== PE P-18:0_24:4 ==

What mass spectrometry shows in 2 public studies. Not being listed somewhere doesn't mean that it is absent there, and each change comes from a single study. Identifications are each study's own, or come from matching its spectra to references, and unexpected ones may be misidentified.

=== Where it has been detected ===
• brain (Mus musculus)  2 studies
• small intestine (Mus musculus)  1 study
• testis (Mus musculus)  1 study
• liver (Mus musculus)  1 study

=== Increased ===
• testis of 8-10 week old male C57BL/6J mice; Fads2 knockout vs wild type: 2.8-fold (n=3)

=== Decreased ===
• brain of 8-10 week old male C57BL/6J mice; Fads2 knockout vs wild type: 1.6-fold (n=3)